XB22169562.L Uncharacterized protein XB22169562.L, Xenopus laevis

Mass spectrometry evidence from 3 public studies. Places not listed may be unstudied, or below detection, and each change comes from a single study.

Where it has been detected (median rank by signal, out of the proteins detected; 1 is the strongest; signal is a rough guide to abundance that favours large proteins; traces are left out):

oocytes | no. 660 of 5100 (1 study)
animal cap blastomeres | no. 330 of 740 (1 study)

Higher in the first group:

dexamethasone (72 h) vs not induced — Xenopus laevis A6-MCI kidney epithelial cells (inducible Multicilin) — 1.9x (n=3)